# VCP, Transitional endoplasmic reticulum ATPase in Sus scrofa [P03974]

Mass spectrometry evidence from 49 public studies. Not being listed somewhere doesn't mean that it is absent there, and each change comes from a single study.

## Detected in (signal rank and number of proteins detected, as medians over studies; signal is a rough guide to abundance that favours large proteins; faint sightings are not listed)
• IPEC-J2 cells — no. 25 of 2000 (1 study)
• IPEC-J2 cells (Sus scrofa with Salmonella enterica) — no. 31 of 2100 (1 study)
• endometrium — no. 49 of 5100 (1 study)
• jejunum (Sus scrofa domesticus with Porcine epidemic diarrhea virus) — no. 37 of 1300 (1 study)
• adenohypophysis — no. 59 of 2600 (1 study)
• pancreas — no. 110 of 6500 (2 studies, 75 to 140)
• peripheral blood mononuclear cells — no. 72 of 2800 (1 study)
• pancreatic ductal organoids — no. 140 of 8300 (1 study)
• cerebral cortex — no. 110 of 4600 (1 study)
• jejunum — no. 59 of 1300 (1 study)
• lung — no. 110 of 4200 (2 studies, 98 to 130)
• left atrium — no. 140 of 5200 (1 study)
• granulosa cells — no. 120 of 3700 (2 studies, 52 to 190)
• muscle satellite cells — no. 100 of 2700 (1 study)
• stomach fundus — no. 99 of 2400 (1 study)
• right atrium — no. 150 of 5200 (1 study)
• caudate nucleus — no. 150 of 5100 (1 study)
• ileum — no. 120 of 3300 (1 study)
• airway leukocytes — no. 110 of 2400 (1 study)
• lung lower lobe — no. 130 of 3200 (1 study)
• longissimus dorsi muscle — no. 160 of 5100 (1 study)
• lung upper lobe — no. 130 of 2900 (1 study)
• left ventricle — no. 160 of 5000 (1 study)
• right ventricle — no. 180 of 5000 (1 study)
• anterior pituitary cells — no. 210 of 6400 (1 study)
• Sertoli cells — no. 21 of 59 (1 study)
• liver — no. 180 of 3700 (2 studies, 150 to 210)
• distal colon — no. 180 of 3200 (1 study)
• stomach pylorus — no. 180 of 3000 (1 study)
• lung — no. 230 of 4600 (1 study)
• kidney — no. 210 of 3300 (1 study)
• jejunum — no. 220 of 3500 (1 study)
• sperm — no. 160 of 1800 (1 study)
• oocytes — no. 160 of 1700 (1 study)
• skeletal muscle — no. 160 of 1800 (4 studies, 110 to 200)
• sperm — no. 160 of 1700 (1 study)
• triceps brachii muscle — no. 130 of 950 (1 study)
• fermented sausage (Sus scrofa with Lactococcus lactis) — no. 180 of 1900 (1 study)
• breast — no. 190 of 2200 (1 study)
• skeletal muscle (thigh) — no. 170 of 1700 (1 study)
• duodenum — no. 260 of 3500 (1 study)
• skeletal muscle (upper arm) — no. 180 of 1600 (1 study)
• biceps femoris muscle — no. 140 of 910 (1 study)
• liver — no. 180 of 1500 (1 study)
• bladder urothelium — no. 100 of 490 (1 study)
• proximal colon — no. 310 of 3500 (1 study)
• cecum — no. 360 of 3500 (1 study)
• artery — no. 290 of 2100 (1 study)
• heart — no. 300 of 1700 (3 studies, 200 to 410)
• heart left ventricle — no. 370 of 2400 (2 studies, 300 to 450)
• skeletal muscle — no. 330 of 780 (1 study)
• articular cartilage — no. 300 of 520 (1 study)
• blood plasma — no. 460 of 1000 (1 study)
• glomerulus — no. 560 of 1400 (1 study)
• heart — no. 830 of 1400 (1 study)

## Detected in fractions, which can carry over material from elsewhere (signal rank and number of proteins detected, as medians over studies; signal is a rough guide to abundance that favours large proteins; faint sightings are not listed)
• oviductal fluid, extracellular vesicles — no. 3 of 180 (1 study)
• liver, microsomes — no. 18 of 1600 (1 study)
• liver, microsomes — no. 67 of 1000 (2 studies, 7 to 130)
• gastric parietal cells, tubulovesicles — no. 110 of 2400 (1 study)
• kidney, cytosol — no. 100 of 1600 (1 study)
• gastric parietal cells, stimulation-associated vesicles — no. 130 of 2400 (1 study)
• liver, cytosol — no. 120 of 1300 (1 study)
• artery, decellularized extracellular matrix — no. 400 of 2400 (1 study)
• breast, decellularized extracellular matrix — no. 310 of 1300 (1 study)
• seminal plasma, extracellular vesicles — no. 410 of 1700 (2 studies, 290 to 530)

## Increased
• abdominal sepsis with early APRV vs sham laparotomy — blood plasma of female Yorkshire pigs depleted of abundant proteins, 36 h into the experiment — 3.6-fold (n=4)
• 6 months vs 0 months old, large-body Lijiang pigs — longissimus dorsi muscle of large-body Lijiang pigs — 1.6-fold (n=3)
• 6 months vs 0 months old, small-body Lijiang pigs — longissimus dorsi muscle of small-body Lijiang pigs — 2.1-fold (n=3)

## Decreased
• postnatal day 7 vs adult — liver microsomes of Göttingen minipigs — 1.5-fold (n=4)
• postnatal day 3 vs adult — liver microsomes of Göttingen minipigs — 1.6-fold (n=4)
• gestational day 108 vs adult — liver microsomes of Göttingen minipigs — 1.5-fold (n=4)